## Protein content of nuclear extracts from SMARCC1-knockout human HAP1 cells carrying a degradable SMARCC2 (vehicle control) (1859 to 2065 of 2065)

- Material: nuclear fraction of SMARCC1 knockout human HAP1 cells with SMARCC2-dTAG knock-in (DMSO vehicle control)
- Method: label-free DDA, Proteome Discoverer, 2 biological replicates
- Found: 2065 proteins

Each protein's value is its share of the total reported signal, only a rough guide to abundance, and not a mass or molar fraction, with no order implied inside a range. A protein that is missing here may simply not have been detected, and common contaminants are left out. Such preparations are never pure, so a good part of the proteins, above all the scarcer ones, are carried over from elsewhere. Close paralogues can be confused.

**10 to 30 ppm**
- ACTR5, Actin-related protein 5
- ADRM1, Proteasomal ubiquitin receptor ADRM1
- AFAP1, Actin filament-associated protein 1
- AKAP1, A-kinase anchor protein 1, mitochondrial
- ARF4, ADP-ribosylation factor 4
- ATP6AP1, V-type proton ATPase subunit S1
- AURKA, Aurora kinase A
- CALR, Calreticulin
- CD47, Leukocyte surface antigen CD47
- COA6, Cytochrome c oxidase assembly factor 6 homolog
- COPA, Coatomer subunit alpha
- CSNK1G3, Casein kinase I isoform gamma-3
- CXADR, Coxsackievirus and adenovirus receptor
- DCAF13, DDB1- and CUL4-associated factor 13
- DCLK1, Serine/threonine-protein kinase DCLK1
- DHX35, Probable ATP-dependent RNA helicase DHX35
- DMTN, Dematin
- DYNLT3, Dynein light chain Tctex-type 3
- DYRK1A, Dual specificity tyrosine-phosphorylation-regulated kinase 1A
- FSD1, Fibronectin type III and SPRY domain-containing protein 1
- GNB4, Guanine nucleotide-binding protein subunit beta-4
- GTPBP10, GTP-binding protein 10
- HACD2, Very-long-chain (3R)-3-hydroxyacyl-CoA dehydratase 2
- HBS1L, HBS1-like protein
- HIP1R, Huntingtin-interacting protein 1-related protein
- HLA-C, HLA class I histocompatibility antigen, C alpha chain
- HSD17B11, Estradiol 17-beta-dehydrogenase 11
- INTS9, Integrator complex subunit 9
- IPO7, Importin-7
- KLF13, Krueppel-like factor 13
- LGALS7, Galectin-7
- MBTD1, MBT domain-containing protein 1
- MED10, Mediator of RNA polymerase II transcription subunit 10
- MED13, Mediator of RNA polymerase II transcription subunit 13
- MED24, Mediator of RNA polymerase II transcription subunit 24
- MSI1, RNA-binding protein Musashi homolog 1
- MTHFD1L, Monofunctional C1-tetrahydrofolate synthase, mitochondrial
- NDUFB9, NADH dehydrogenase [ubiquinone] 1 beta subcomplex subunit 9
- NPLOC4, Nuclear protein localization protein 4 homolog
- NUP188, Nucleoporin NUP188
- PALM3, Paralemmin-3
- PARD3, Partitioning defective 3 homolog
- PATL1, Protein PAT1 homolog 1
- PAXX, Protein PAXX
- PBX1, Pre-B-cell leukemia transcription factor 1
- PIAS1, E3 SUMO-protein ligase PIAS1
- PKP1, Plakophilin-1
- PKP4, Plakophilin-4
- PLPP1, Phospholipid phosphatase 1
- PPIL2, RING-type E3 ubiquitin-protein ligase PPIL2
- PREB, Guanine nucleotide-exchange factor SEC12
- PSMD3, 26S proteasome non-ATPase regulatory subunit 3
- PUM2, Pumilio homolog 2
- RAB8A, Ras-related protein Rab-8A
- RASA3, Ras GTPase-activating protein 3
- RFX1, MHC class II regulatory factor RFX1
- RPS27L, Ribosomal protein eS27-like
- RSBN1, Lysine-specific demethylase 9
- SCO2, Protein SCO2 homolog, mitochondrial
- SENP2, Sentrin-specific protease 2
- SUDS3, Sin3 histone deacetylase corepressor complex component SDS3
- TAF10, Transcription initiation factor TFIID subunit 10
- THAP11, THAP domain-containing protein 11
- TMEM126A, Transmembrane protein 126A
- TMUB1, Transmembrane and ubiquitin-like domain-containing protein 1
- TPT1, Translationally-controlled tumor protein
- TRPS1, Zinc finger transcription factor Trps1
- UBA1, Ubiquitin-like modifier-activating enzyme 1
- UBQLN1, Ubiquilin-1
- ZNF384, Zinc finger protein 384

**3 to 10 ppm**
- ABCB1, ATP-dependent translocase ABCB1
- ABCB10, ATP-binding cassette sub-family B member 10, mitochondrial
- AFF1, AF4/FMR2 family member 1
- ALDH3A2, Aldehyde dehydrogenase family 3 member A2
- AP1G1, AP-1 complex subunit gamma-1
- ARID4A, AT-rich interactive domain-containing protein 4A
- ATP13A1, Endoplasmic reticulum transmembrane helix translocase
- ATP2C1, Calcium-transporting ATPase type 2C member 1
- ATP6V0A1, V-type proton ATPase 116 kDa subunit a 1
- ATP6V1H, V-type proton ATPase subunit H
- ATXN2, Ataxin-2
- B3GAT3, Galactosylgalactosylxylosylprotein 3-beta-glucuronosyltransferase 3
- BAIAP2, BAR/IMD domain-containing adapter protein 2
- BCCIP, BRCA2 and CDKN1A-interacting protein
- BCKDHA, 2-oxoisovalerate dehydrogenase subunit alpha, mitochondrial
- BRCC3, Lys-63-specific deubiquitinase BRCC36
- CC2D1A, Coiled-coil and C2 domain-containing protein 1A
- CHTF18, Chromosome transmission fidelity protein 18 homolog
- CISD2, CDGSH iron-sulfur domain-containing protein 2
- COX7A2L, Cytochrome c oxidase subunit 7A2-like, mitochondrial
- CRAT, Carnitine O-acetyltransferase
- DNAJA2, DnaJ homolog subfamily A member 2
- EIF3K, Eukaryotic translation initiation factor 3 subunit K
- EIF3M, Eukaryotic translation initiation factor 3 subunit M
- ELL, RNA polymerase II elongation factor ELL
- EMC4, ER membrane protein complex subunit 4
- EML1, Echinoderm microtubule-associated protein-like 1
- ENSEMBL:ENSBTAP00000007350, (Bos taurus) similar to Complement C4-A precursor
- EXD2, Exonuclease 3'-5' domain-containing protein 2
- FOXK2, Forkhead box protein K2
- GANAB, Neutral alpha-glucosidase AB
- GGH, Gamma-glutamyl hydrolase
- GNL3L, Guanine nucleotide-binding protein-like 3-like protein
- GSK3A, Glycogen synthase kinase-3 alpha
- GTF2E2, Transcription initiation factor IIE subunit beta
- HARS1, Histidine--tRNA ligase, cytoplasmic
- HDAC3, Histone deacetylase 3
- HDLBP, Vigilin
- HLA-A, HLA class I histocompatibility antigen, A alpha chain
- HLA-B, HLA class I histocompatibility antigen, B alpha chain
- HMGN3, High mobility group nucleosome-binding domain-containing protein 3
- HOMER1, Homer protein homolog 1
- HOOK3, Protein Hook homolog 3
- HSD17B4, Peroxisomal multifunctional enzyme type 2
- ING1, Inhibitor of growth protein 1
- IQGAP1, Ras GTPase-activating-like protein IQGAP1
- KDM1B, Lysine-specific histone demethylase 2
- KDM6A, Lysine-specific demethylase 6A
- KLF16, Krueppel-like factor 16
- LPCAT1, Lysophosphatidylcholine acyltransferase 1
- LRRC41, Leucine-rich repeat-containing protein 41
- MACROH2A2, Core histone macro-H2A.2
- MBD1, Methyl-CpG-binding domain protein 1
- MCAM, Cell surface glycoprotein MUC18
- MED8, Mediator of RNA polymerase II transcription subunit 8
- METTL3, N(6)-adenosine-methyltransferase catalytic subunit METTL3
- MGA, MAX gene-associated protein
- MIDEAS, Mitotic deacetylase-associated SANT domain protein
- MPP1, 55 kDa erythrocyte membrane protein
- MRPL16, Large ribosomal subunit protein uL16m
- MRPL18, Large ribosomal subunit protein uL18m
- MRPL20, Large ribosomal subunit protein bL20m
- MRPL43, Large ribosomal subunit protein mL43
- MRPL45, Large ribosomal subunit protein mL45
- MRPS11, Small ribosomal subunit protein uS11m
- MTX1, Metaxin-1
- NDUFA6, NADH dehydrogenase [ubiquinone] 1 alpha subcomplex subunit 6
- NDUFAF2, NADH dehydrogenase [ubiquinone] 1 alpha subcomplex assembly factor 2
- NDUFB7, NADH dehydrogenase [ubiquinone] 1 beta subcomplex subunit 7
- NEXN, Nexilin
- NFKBIL1, NF-kappa-B inhibitor-like protein 1
- NOA1, Nitric oxide-associated protein 1
- NOP53, Ribosome biogenesis protein NOP53
- NOSIP, Nitric oxide synthase-interacting protein
- NSMCE2, E3 SUMO-protein ligase NSE2
- NUP153, Nuclear pore complex protein Nup153
- NUP160, Nuclear pore complex protein Nup160
- NUP35, Nucleoporin NUP35
- OLA1, Obg-like ATPase 1
- ORC1, Origin recognition complex subunit 1
- P4HB, Protein disulfide-isomerase
- PALM, Paralemmin-1
- PALS2, Protein PALS2
- PGAM1, Phosphoglycerate mutase 1
- PHC2, Polyhomeotic-like protein 2
- PIN1, Peptidyl-prolyl cis-trans isomerase NIMA-interacting 1
- PIP5K1A, Phosphatidylinositol 4-phosphate 5-kinase type-1 alpha
- POLD1, DNA polymerase delta catalytic subunit
- POLD2, DNA polymerase delta subunit 2
- PRPS1, Ribose-phosphate pyrophosphokinase 1
- PRR12, Proline-rich protein 12
- PSMA6, Proteasome subunit alpha type-6
- PSMD1, 26S proteasome non-ATPase regulatory subunit 1
- PSMD11, 26S proteasome non-ATPase regulatory subunit 11
- PTGES3, Prostaglandin E synthase 3
- RAB13, Ras-related protein Rab-13
- RAB23, Ras-related protein Rab-23
- RAP1A, Ras-related protein Rap-1A
- RBFOX2, RNA binding protein fox-1 homolog 2
- RECQL5, ATP-dependent DNA helicase Q5
- REXO1, RNA exonuclease 1 homolog
- RYBP, RING1 and YY1-binding protein
- S100A11, Protein S100-A11
- SCAF8, SR-related and CTD-associated factor 8
- SHPRH, E3 ubiquitin-protein ligase SHPRH
- SIPA1, Signal-induced proliferation-associated protein 1
- SIPA1L1, Signal-induced proliferation-associated 1-like protein 1
- SKIL, Ski-like protein
- SLC12A2, Solute carrier family 12 member 2
- SNX3, Sorting nexin-3
- SPATS2, Spermatogenesis-associated serine-rich protein 2
- SRC, Proto-oncogene tyrosine-protein kinase Src
- SRCAP, Helicase SRCAP
- SRPK2, SRSF protein kinase 2
- SYNJ2BP, Synaptojanin-2-binding protein
- TADA3, Transcriptional adapter 3
- TAF8, Transcription initiation factor TFIID subunit 8
- TCEA2, Transcription elongation factor A protein 2
- TMEM30A, Cell cycle control protein 50A
- TMEM70, Transmembrane protein 70, mitochondrial
- TMF1, TATA element modulatory factor
- TMOD2, Tropomodulin-2
- UIMC1, BRCA1-A complex subunit RAP80
- VARS2, Valine--tRNA ligase, mitochondrial
- VEZF1, Vascular endothelial zinc finger 1
- YAF2, YY1-associated factor 2
- ZMYM4, Zinc finger MYM-type protein 4
- ZNF217, Zinc finger protein 217
- ZNF700, Zinc finger protein 700

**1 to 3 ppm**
- AZU1, Azurocidin
- CFAP97, Cilia- and flagella-associated protein 97
- MTCL1, Microtubule cross-linking factor 1
- NOMO1, BOS complex subunit NOMO1
- POLE, DNA polymerase epsilon catalytic subunit A
- PPL, Periplakin
- ZNF260, Zinc finger protein 260

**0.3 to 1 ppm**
- H1-4, Histone H1.4